# dhp-1 (Dihydropyrimidinase 1) in Caenorhabditis elegans

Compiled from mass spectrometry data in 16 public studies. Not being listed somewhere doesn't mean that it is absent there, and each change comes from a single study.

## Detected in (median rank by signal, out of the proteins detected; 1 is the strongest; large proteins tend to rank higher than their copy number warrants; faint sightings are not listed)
* whole animal; rank 1900 of 4700 (4 studies, 1400 to 2300)
* whole organism; rank 2200 of 4800 (4 studies, 1500 to 3400)
* young adult; rank 2200 of 5200 (2 studies, 2200 to 2300)
* L4 larva; rank 2500 of 6000 (1 study)
* larva; rank 1900 of 3300 (1 study)
* whole body; rank 2500 of 5200 (4 studies, 2000 to 3100)

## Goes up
* whole daf-2(e1370) mutant Caenorhabditis elegans larvae; L3 larvae (exiting dauer) vs dauer larvae: 17× (n=3)

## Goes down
* insoluble protein aggregates from Caenorhabditis elegans; day 6 vs day 0, wild type: quantified only in wt D0 (n=3)
* whole adult C. elegans worms; day 15 vs day 1 of adulthood, wild type: 1.6× (n=4)
* whole 4-day-old adult Caenorhabditis elegans EG1285 unc-47p::GFP GABAergic reporter worms; 200 µg/mL silica nanoparticles vs water mock control: 3× (n=6)